TCDM_00560 – Methionine aminopeptidase, Trypanosoma cruzi

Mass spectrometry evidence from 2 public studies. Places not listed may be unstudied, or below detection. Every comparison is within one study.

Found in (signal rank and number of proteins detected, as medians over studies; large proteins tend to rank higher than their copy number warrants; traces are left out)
cultured cells — #950 of 3400 (2 studies, 870 to 1000)
cultured cells (Trypanosoma cruzi with Rattus norvegicus) — #1300 of 3100 (1 study)

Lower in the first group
Trypanosoma cruzi Sylvio X10 metacyclic trypomastigotes purified from culture vs Trypanosoma cruzi Sylvio X10 epimastigotes from axenic culture | metacyclic trypomastigotes vs epimastigotes | 1.3-fold (n=4)
Trypanosoma cruzi Sylvio X10 amastigotes purified from infected H9-C2 cardiomyocyte cultures vs Trypanosoma cruzi Sylvio X10 epimastigotes from axenic culture | amastigotes vs epimastigotes | 1.8-fold (n=4)
Trypanosoma cruzi Sylvio X10 cell culture-derived trypomastigotes from infected H9-C2 cardiomyocyte cultures vs Trypanosoma cruzi Sylvio X10 epimastigotes from axenic culture | cell-derived trypomastigotes vs epimastigotes | 1.5-fold (n=4)